== GLYMA_02G028400, Uncharacterized protein, Glycine max ==

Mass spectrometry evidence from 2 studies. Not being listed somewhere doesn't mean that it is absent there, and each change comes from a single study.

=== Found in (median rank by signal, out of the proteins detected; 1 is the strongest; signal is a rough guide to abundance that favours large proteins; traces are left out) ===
radicle — rank 290 of 3100 (1 study)
root — rank 1500 of 5500 (1 study)

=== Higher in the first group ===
flooding (2 days) vs non-flooded, in wild type, in roots including hypocotyl of 4-day-old soybean seedlings, cultivar Enrei: 4-fold (n=3)
flooding (2 days) vs non-flooded, in mutant line, in roots including hypocotyl of 4-day-old soybean seedlings, flooding-tolerant mutant line: 3.5-fold (n=3)